Oryctolagus cuniculus 4-hydroxy-2-oxoglutarate aldolase, mitochondrial (HOGA1)

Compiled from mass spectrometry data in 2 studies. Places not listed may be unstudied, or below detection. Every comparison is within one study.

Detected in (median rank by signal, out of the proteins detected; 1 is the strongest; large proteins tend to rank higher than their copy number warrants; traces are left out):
liver | rank 310 of 1100 (1 study)
liver (Oryctolagus cuniculus with Rabbit haemorrhagic disease virus) | rank 390 of 1200 (1 study)
heart left ventricle | rank 2300 of 4300 (1 study)